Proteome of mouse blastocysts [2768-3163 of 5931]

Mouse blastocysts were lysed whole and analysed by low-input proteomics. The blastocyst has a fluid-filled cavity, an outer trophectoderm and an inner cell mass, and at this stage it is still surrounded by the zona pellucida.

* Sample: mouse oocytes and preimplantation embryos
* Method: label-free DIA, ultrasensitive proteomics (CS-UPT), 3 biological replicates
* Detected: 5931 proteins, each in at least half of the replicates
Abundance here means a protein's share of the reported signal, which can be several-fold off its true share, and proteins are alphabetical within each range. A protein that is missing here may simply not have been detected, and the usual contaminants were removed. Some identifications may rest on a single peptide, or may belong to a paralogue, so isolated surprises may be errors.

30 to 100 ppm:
sn-1-specific diacylglycerol lipase ABHD11 (Abhd11); Protein ABHD13 (Abhd13); Golgi resident protein GCP60 (Acbd3); Acyl-coenzyme A thioesterase 1 (Acot1); Peroxisomal acyl-coenzyme A oxidase 2 (Acox2); Gamma-adducin (Add3); 2-aminoethanethiol dioxygenase (Ado); ATPase family gene 2 protein homolog A (Afg2a); Acylglycerol kinase, mitochondrial (Agk); A-kinase anchor protein 4 (Akap4); Proline-rich AKT1 substrate 1 (Akt1s1); N-acetylglucosamine-6-phosphate deacetylase (Amdhd2); Anaphase-promoting complex subunit 1 (Anapc1); Anaphase-promoting complex subunit 10 (Anapc10); Aminopeptidase N (Anpep); AP-3 complex subunit delta-1 (Ap3d1); DCC-interacting protein 13-alpha (Appl1); ADP-ribosylation factor 6 (Arf6); Brefeldin A-inhibited guanine nucleotide-exchange protein 2 (Arfgef2); AT-rich interactive domain-containing protein 1A (Arid1a); Armadillo repeat-containing protein 8 (Armc8); Actin-related protein 2/3 complex subunit 1A (Arpc1a); Abnormal spindle-like microcephaly-associated protein homolog (Aspm); Ubiquitin-like protein ATG12 (Atg12); Sodium/potassium-transporting ATPase subunit beta-1 (Atp1b1); Plasma membrane calcium-transporting ATPase 1 (Atp2b1); Calcium-transporting ATPase type 2C member 1 (Atp2c1).
ATP synthase F(0) complex subunit j, mitochondrial (Atp5mj); V-type proton ATPase subunit F (Atp6v1f); ATP synthase mitochondrial F1 complex assembly factor 1 (Atpaf1); Small ribosomal subunit protein mS38 (Aurkaip1); BAR/IMD domain-containing adapter protein 2 (Baiap2); Pre-mRNA-splicing factor SPF27 (Bcas2); B-cell CLL/lymphoma 7 protein family member C (Bcl7c); Biorientation of chromosomes in cell division protein 1-like 1 (Bod1l); 3'(2'),5'-bisphosphate nucleotidase 1 (Bpnt1); Bromodomain-containing protein 2 (Brd2); Calbindin (Calb1); F-actin-uncapping protein LRRC16A (Carmil1); Carnosine N-methyltransferase (Carnmt1); Chromobox protein homolog 3 (Cbx3); Chromobox protein homolog 5 (Cbx5); Coiled-coil domain-containing protein 93 (Ccdc93); Cyclin-K (Ccnk); Copper chaperone for superoxide dismutase (Ccs); Cell division cycle protein 23 homolog (Cdc23); Pre-mRNA-processing factor 17 (Cdc40); Cyclin-dependent kinase 4 (Cdk4); Chromatin remodeling regulator CECR2 (Cecr2); CUGBP Elav-like family member 2 (Celf2); Centrosomal protein of 41 kDa (Cep41); Centrosomal protein of 55 kDa (Cep55); Ceramide transfer protein (Cert1); Coiled-coil-helix-coiled-coil-helix domain-containing protein 5 (Chchd5).
Rab proteins geranylgeranyltransferase component A 1 (Chm); Charged multivesicular body protein 1a (Chmp1a); Carboxymethylenebutenolidase homolog (Cmbl); CKLF-like MARVEL transmembrane domain-containing protein 4 (Cmtm4); CCR4-NOT transcription complex subunit 6-like (Cnot6l); Protein canopy homolog 2 (Cnpy2); Conserved oligomeric Golgi complex subunit 7 (Cog7); COMM domain-containing protein 10 (Commd10); Catechol O-methyltransferase (Comt); Coatomer subunit epsilon (Cope); COP9 signalosome complex subunit 3 (Cops3); Ubiquinone biosynthesis O-methyltransferase, mitochondrial (Coq3); Cytochrome c oxidase subunit 7A2-like, mitochondrial (Cox7a2l); Copine-3 (Cpne3); Beta-catenin-like protein 1 (Ctnnbl1); Cathepsin B (Ctsb); CWF19-like protein 1 (Cwf19l1); Coxsackievirus and adenovirus receptor homolog (Cxadr); NADH-cytochrome b5 reductase 1 (Cyb5r1); Cholesterol 24-hydroxylase (Cyp46a1); Leydig cell tumor 10 kDa protein homolog (D8Ertd738e); Small ribosomal subunit protein mS29 (Dap3); DDB1- and CUL4-associated factor 11 (Dcaf11); Dynactin subunit 3 (Dctn3); L-xylulose reductase (Dcxr); DET1- and DDB1-associated protein 1 (Dda1); Probable ATP-dependent RNA helicase DDX20 (Ddx20).
ATP-dependent DNA helicase DDX31 (Ddx31); ATP-dependent RNA helicase DDX3Y (Ddx3y); ATP-dependent RNA helicase DDX51 (Ddx51); Peroxisomal 2,4-dienoyl-CoA reductase [(3E)-enoyl-CoA-producing] (Decr2); Dehydrogenase/reductase SDR family member 1 (Dhrs1); Short-chain dehydrogenase/reductase 3 (Dhrs3); ATP-dependent DNA/RNA helicase DHX36 (Dhx36); Death-inducer obliterator 1 (Dido1); Dimethyladenosine transferase (Dimt1); DnaJ homolog subfamily B member 11 (Dnajb11); DnaJ homolog subfamily C member 9 (Dnajc9); DNA (cytosine-5)-methyltransferase 3A (Dnmt3a); Dedicator of cytokinesis protein 9 (Dock9); Zinc finger protein ubi-d4 (Dpf2); Dipeptidyl peptidase 2 (Dpp7); Ribonuclease 3 (Drosha); Denticleless protein homolog (Dtl); eIF-2-alpha kinase GCN2 (Eif2ak4); RNA polymerase II elongation factor ELL (Ell); Elongator complex protein 1 (Elp1); Glutamyl aminopeptidase (Enpep); Histone acetyltransferase p300 (Ep300); ETS domain-containing transcription factor ERF (Erf); 3'-5' exoribonuclease 1 (Eri1); Splicing factor ESS-2 homolog (Ess2); Exocyst complex component 8 (Exoc8); Exosome complex component CSL4 (Exosc1).
Fatty-acid amide hydrolase 1 (Faah); Constitutive coactivator of PPAR-gamma-like protein 1 (FAM120A); Protein FAM133B (Fam133b); FAST kinase domain-containing protein 5, mitochondrial (Fastkd5); Fibulin-1 (Fbln1); F-box only protein 6 (Fbxo6); F-box/WD repeat-containing protein 11 (Fbxw11); Ferredoxin-2, mitochondrial (Fdx2); Pre-mRNA 3'-end-processing factor FIP1 (Fip1l1); Lysosomal alpha-glucosidase (Gaa); GA-binding protein alpha chain (Gabpa); GA-binding protein subunit beta-1 (Gabpb1); Glutaryl-CoA dehydrogenase, mitochondrial (Gcdh); Glutamate--cysteine ligase catalytic subunit (Gclc); Beta-1,3-galactosyl-O-glycosyl-glycoprotein beta-1,6-N-acetylglucosaminyltransferase (Gcnt1); Gem-associated protein 7 (Gemin7); Golgi to ER traffic protein 4 homolog (Get4); Ribosome-releasing factor 2, mitochondrial (Gfm2); ADP-ribosylation factor-binding protein GGA3 (Gga3); GRB10-interacting GYF protein 1 (Gigyf1); PDZ domain-containing protein GIPC1 (Gipc1); ARF GTPase-activating protein GIT1 (Git1); D-glucuronyl C5-epimerase (Glce); Glutaredoxin-related protein 5, mitochondrial (Glrx5); Glia maturation factor beta (Gmfb); Guanine nucleotide-binding protein subunit alpha-13 (Gna13); Guanine nucleotide-binding protein G(i) subunit alpha-3 (Gnai3).
Guanine nucleotide-binding protein subunit beta-4 (Gnb4); Guanine nucleotide-binding protein-like 3-like protein (Gnl3l); Glucosamine 6-phosphate N-acetyltransferase (Gnpnat1); Golgi reassembly-stacking protein 1 (Gorasp1); Phospholipid hydroperoxide glutathione peroxidase GPX4 (Gpx4); G-rich sequence factor 1 (Grsf1); Gelsolin (Gsn); Transcription initiation factor IIA subunit 2 (Gtf2a2); General transcription factor IIE subunit 2 (Gtf2e2); General transcription factor 3C polypeptide 5 (Gtf3c5); GTP-binding protein 1 (Gtpbp1); Very-long-chain (3R)-3-hydroxyacyl-CoA dehydratase 3 (Hacd3); HAUS augmin-like complex subunit 5 (Haus5); HAUS augmin-like complex subunit 8 (Haus8); Huntingtin-interacting protein 1 (Hip1); High mobility group protein HMG-I/HMG-Y (Hmga1); Inactive hydroxysteroid dehydrogenase-like protein 1 (Hsdl1); Protein HTATIP2 (Htatip2); Interleukin-17 receptor A (Il17ra); Integrator complex subunit 11 (Ints11); Importin-11 (Ipo11); Importin-8 (Ipo8); Importin-9 (Ipo9); Pre-mRNA-splicing factor ISY1 homolog (Isy1); KAT8 regulatory NSL complex subunit 2 (Kansl2); Histone acetyltransferase KAT7 (Kat7); E3 ubiquitin-protein ligase KCMF1 (Kcmf1).
Lysine-specific histone demethylase 1B (Kdm1b); Kinesin-like protein KIF3A (Kif3a); Importin subunit alpha-8 (Kpna7); Lipoyl synthase, mitochondrial (Lias); LIM domain kinase 2 (Limk2); Lysophosphatidylcholine acyltransferase 1 (Lpcat1); Phosphatidate phosphatase LPIN2 (Lpin2); Volume-regulated anion channel subunit LRRC8E (Lrrc8e); Protein LSM14 homolog A (Lsm14a); Luc7-like protein 3 (Luc7l3); E3 ubiquitin-protein transferase MAEA (Maea); Microtubule-associated protein 1S (Map1s); Mitogen-activated protein kinase 8 (Mapk8); Mitochondrial antiviral-signaling protein (Mavs); Protein max (Max); Muscleblind-like protein 2 (Mbnl2); Germinal-center associated nuclear protein (Mcm3ap); Mediator of RNA polymerase II transcription subunit 24 (Med24); Mediator of RNA polymerase II transcription subunit 6 (Med6); eEF1A lysine and N-terminal methyltransferase (Mettl13); Transport and Golgi organization protein 1 homolog (Mia3); Calcium uptake protein 2, mitochondrial (Micu2); Mitochondrial dynamics protein MID51 (Mief1); Vacuolar fusion protein MON1 homolog A (Mon1a); Protein MON2 homolog (Mon2); 55 kDa erythrocyte membrane protein (Mpp1); Ras-related protein M-Ras (Mras).
Double-strand break repair protein MRE11 (Mre11); Large ribosomal subunit protein bL17m (Mrpl17); Large ribosomal subunit protein bL19m (Mrpl19); Large ribosomal subunit protein bL27m (Mrpl27); Large ribosomal subunit protein mL40 (Mrpl40); Large ribosomal subunit protein mL53 (Mrpl53); Small ribosomal subunit protein uS17m (Mrps17); Small ribosomal subunit protein mS40 (Mrps18b); Small ribosomal subunit protein mS27 (Mrps27); Small ribosomal subunit protein uS7m (Mrps7); Mitochondrial fission regulator 2 (Mtfr2); Methionine synthase reductase (Mtrr); Metaxin-2 (Mtx2); Myogenesis-regulating glycosidase (Myorg); NAD kinase (Nadk); N-acetyl-D-glucosamine kinase (Nagk); Nicotinate phosphoribosyltransferase (Naprt); Kinetochore protein NDC80 homolog (Ndc80); Protein arginine methyltransferase NDUFAF7, mitochondrial (Ndufaf7); NADH dehydrogenase [ubiquinone] 1 beta subcomplex subunit 11, mitochondrial (Ndufb11); NADH dehydrogenase [ubiquinone] iron-sulfur protein 8, mitochondrial (Ndufs8); NADH dehydrogenase [ubiquinone] flavoprotein 2, mitochondrial (Ndufv2); Negative elongation factor A (Nelfa); Nuclear envelope integral membrane protein 1 (Nemp1); Merlin (Nf2); NHL repeat-containing protein 2 (Nhlrc2); NACHT, LRR and PYD domains-containing protein 4C (Nlrp4c).
60S ribosomal export protein NMD3 (Nmd3); Nucleoside diphosphate kinase, mitochondrial (Nme4); NOP protein chaperone 1 (Nopchap1); 7-methylguanosine phosphate-specific 5'-nucleotidase (Nt5c3b); Iron-sulfur cluster transfer protein NUBPL (Nubpl); Nuclear ubiquitous casein and cyclin-dependent kinase substrate 1 (Nucks1); Mitochondrial coenzyme A diphosphatase NUDT8 (Nudt8); Nucleolar and spindle-associated protein 1 (Nusap1); Ornithine aminotransferase, mitochondrial (Oat); Protein O-GlcNAcase (Oga); Oogenesin-1 (Oog1); PAN2-PAN3 deadenylation complex catalytic subunit Pan2 (Pan2); Protein mono-ADP-ribosyltransferase PARP4 (Parp4); Protein PAT1 homolog 1 (Patl1); Pterin-4-alpha-carbinolamine dehydratase 2 (Pcbd2); PCI domain-containing protein 2 (Pcid2); Ethanolamine-phosphate cytidylyltransferase (Pcyt2); Sister chromatid cohesion protein PDS5 homolog B (Pds5b); Peroxisomal membrane protein 11B (Pex11b); Prefoldin subunit 6 (Pfdn6); ATP-dependent 6-phosphofructokinase, muscle type (Pfkm); Phosphatase and actin regulator 4 (Phactr4); PHD finger protein 23 (Phf23); Phytanoyl-CoA dioxygenase, peroxisomal (Phyh); Phosphatidylinositol 4-kinase type 2-alpha (Pi4k2a); 1-phosphatidylinositol 3-phosphate 5-kinase (Pikfyve); Pleckstrin homology domain-containing family F member 1 (Plekhf1).
Perilipin-2 (Plin2); Procollagen-lysine,2-oxoglutarate 5-dioxygenase 2 (Plod2); Multifunctional procollagen lysine hydroxylase and glycosyltransferase LH3 (Plod3); Pyridoxine-5'-phosphate oxidase (Pnpo); GDP-fucose protein O-fucosyltransferase 1 (Pofut1); DNA polymerase delta subunit 3 (Pold3); DNA-directed RNA polymerases I and III subunit RPAC2 (Polr1d); DNA-directed RNA polymerase I subunit RPA49 (Polr1e); DNA-directed RNA polymerase III subunit RPC7 (Polr3g); POU domain, class 5, transcription factor 1 (Pou5f1); Phosphopantothenate--cysteine ligase (Ppcs); Liprin-alpha-2 (Ppfia2); Peptidyl-prolyl cis-trans isomerase-like 1 (Ppil1); Protein phosphatase methylesterase 1 (Ppme1); Serine/threonine-protein phosphatase 2A catalytic subunit beta isoform (Ppp2cb); Serine/threonine-protein phosphatase 2A 55 kDa regulatory subunit B alpha isoform (Ppp2r2a); Serine/threonine-protein phosphatase 4 regulatory subunit 3A (Ppp4r3a); Lysosomal thioesterase PPT2 (Ppt2); 5'-AMP-activated protein kinase subunit gamma-1 (Prkag1); Protein kinase C delta type (Prkcd); Prostasin (Prss8); Peroxiredoxin-like 2A (Prxl2a); Phosphoserine phosphatase (Psph); Pentatricopeptide repeat-containing protein 2, mitochondrial (Ptcd2); N-acetyltaurine hydrolase (Pter); Prostaglandin E synthase (Ptges); Prostaglandin E synthase 2 (Ptges2).
Prostacyclin synthase (Ptgis); Probable peptidyl-tRNA hydrolase (Ptrh1); Transcriptional regulator protein Pur-beta (Purb); Glycogen phosphorylase, liver form (Pygl); Ester hydrolase C11orf54 homolog (Q91V76); Rab11 family-interacting protein 1 (Rab11fip1); Rab3 GTPase-activating protein non-catalytic subunit (Rab3gap2); Ras-related protein Rab-4B (Rab4b); Prenylated Rab acceptor protein 1 (Rabac1); Rab GTPase-binding effector protein 2 (Rabep2); RAF proto-oncogene serine/threonine-protein kinase (Raf1); Ran-binding protein 9 (Ranbp9); Ras-related protein Rap-2c (Rap2c); Ras GTPase-activating protein 2 (Rasa2); RNA-binding protein 15 (Rbm15); REST corepressor 1 (Rcor1); Ribosomal oxygenase 1 (Riox1); Rho family-interacting cell polarization regulator 1 (Ripor1); E3 ubiquitin-protein ligase RNF126 (Rnf126); E3 ubiquitin-protein ligase Rnf220 (Rnf220); E3 ubiquitin-protein ligase BRE1B (Rnf40); Reactive oxygen species modulator 1 (Romo1); Ribose-5-phosphate isomerase (Rpia); Regulation of nuclear pre-mRNA domain-containing protein 1A (Rprd1a); Ribosomal RNA processing protein 1 homolog B (Rrp1b); Arginine/serine-rich coiled-coil protein 2 (Rsrc2); RNA 3'-terminal phosphate cyclase (RtcA).
Sacsin (Sacs); DNA-binding protein SATB2 (Satb2); Secretory carrier-associated membrane protein 2 (Scamp2); SCY1-like protein 2 (Scyl2); Syntenin-2 (Sdcbp2); Stromal cell-derived factor 2 (Sdf2); 45 kDa calcium-binding protein (Sdf4); Succinate dehydrogenase assembly factor 2, mitochondrial (Sdhaf2); Vesicle-trafficking protein SEC22a (Sec22a); Translocation protein SEC62 (Sec62); Translocation protein SEC63 homolog (Sec63); Splicing factor 3B subunit 5 (Sf3b5); Serine/threonine-protein kinase Sgk1 (Sgk1); Endophilin-B1 (Sh3glb1); SH3 domain-containing kinase-binding protein 1 (Sh3kbp1); SH3 and PX domain-containing protein 2B (Sh3pxd2b); NAD-dependent protein deacetylase sirtuin-1 (Sirt1); Histone RNA hairpin-binding protein (Slbp); Monocarboxylate transporter 1 (Slc16a1); Solute carrier family 35 member F6 (Slc35f6); Y+L amino acid transporter 2 (Slc7a6); STE20-like serine/threonine-protein kinase (Slk); Stromal membrane-associated protein 2 (Smap2); Structural maintenance of chromosomes protein 5 (Smc5); Structural maintenance of chromosomes protein 6 (Smc6); Histone-lysine N-methyltransferase SMYD3 (Smyd3); Spermatogenesis-associated serine-rich protein 2 (Spats2).
Protein Spindly (Spdl1); Maspardin (Spg21); Sepiapterin reductase (Spr); Protein phosphatase Slingshot homolog 3 (Ssh3); Translocon-associated protein subunit gamma (Ssr3); STING ER exit protein (Steep1); Syntaxin-8 (Stx8); Pre-mRNA-splicing factor SYF2 (Syf2); SUZ RNA-binding domain-containing (Szrd1); TATA box-binding protein-associated factor RNA polymerase I subunit C (Taf1c); Serine/threonine-protein kinase TAO1 (Taok1); TBC1 domain family member 1 (Tbc1d1); Tubulin-specific chaperone C (Tbcc); FAST kinase domain-containing protein 4 (Tbrg4); Transcription factor 20 (Tcf20); Protein TCL1B1 (Tcl1b1); Tyrosyl-DNA phosphodiesterase 1 (Tdp1); Methylcytosine dioxygenase TET2 (Tet2); Probable tRNA(His) guanylyltransferase (Thg1l); THO complex subunit 6 homolog (Thoc6); Thymocyte nuclear protein 1 (Thyn1); Mitochondrial import inner membrane translocase subunit Tim10 B (Timm10b); Mitochondrial import inner membrane translocase subunit Tim29 (Timm29); Mitochondrial import inner membrane translocase subunit Tim9 (Timm9); Complex I assembly factor TIMMDC1, mitochondrial (Timmdc1); Transmembrane 7 superfamily member 3 (Tm7sf3); Transmembrane protein 209 (Tmem209).
Cell cycle control protein 50A (Tmem30a); Transmembrane protein 43 (Tmem43); Proton-transporting V-type ATPase complex assembly regulator TMEM9 (Tmem9); Thymosin beta-10 (Tmsb10); 182 kDa tankyrase-1-binding protein (Tnks1bp1); Toll-interacting protein (Tollip); Mitochondrial import receptor subunit TOM20 homolog (Tomm20); EKC/KEOPS complex subunit Tp53rkb (Tp53rkb); Trafficking protein particle complex subunit 1 (Trappc1); Trafficking protein particle complex subunit 11 (Trappc11); Transcription intermediary factor 1-alpha (Trim24); Cdc42-interacting protein 4 (Trip10); tRNA methyltransferase 10 homolog A (Trmt10a); tRNA (guanine(37)-N(1))-methyltransferase (Trmt5); tRNA (adenine(58)-N(1))-methyltransferase non-catalytic subunit TRM6 (Trmt6); Tetratricopeptide repeat protein 9C (Ttc9c); Dual specificity protein kinase TTK (Ttk); Dolichyl-diphosphooligosaccharide--protein glycosyltransferase subunit TUSC3 (Tusc3); Gamma-taxilin (Txlng); Ubiquitin-conjugating enzyme E2 D2 (Ube2d2); Ubiquitin-like domain-containing CTD phosphatase 1 (Ublcp1); Ubiquilin-1 (Ubqln1); Ufm1-specific protease 2 (Ufsp2); Vesicle transport protein USE1 (Use1); Ubiquitin carboxyl-terminal hydrolase 46 (Usp46); U3 small nucleolar RNA-associated protein 6 homolog (Utp6); Vacuolar ATPase assembly protein VMA12 (Vma12).
Vacuolar ATPase assembly integral membrane protein Vma21 (Vma21); Vacuolar protein sorting-associated protein 33B (Vps33b); Vacuolar protein sorting-associated protein 52 homolog (Vps52); Serine/threonine-protein kinase VRK3 (Vrk3); WW domain-containing adapter protein with coiled-coil (Wac); WASH complex subunit 1 (Washc1); WASH complex subunit 5 (Washc5); pre-mRNA 3' end processing protein WDR33 (Wdr33); WD repeat domain phosphoinositide-interacting protein 4 (Wdr45); WD repeat-containing protein 46 (Wdr46); WD repeat-containing protein 74 (Wdr74); NEDD4-like E3 ubiquitin-protein ligase WWP2 (Wwp2); Exportin-4 (Xpo4); Xyloside xylosyltransferase 1 (Xxylt1); Xylulose kinase (Xylb); Protein archease (Zbtb8os); Zinc finger CCCH domain-containing protein 4 (Zc3h4); Centromere/kinetochore protein zw10 homolog (Zw10).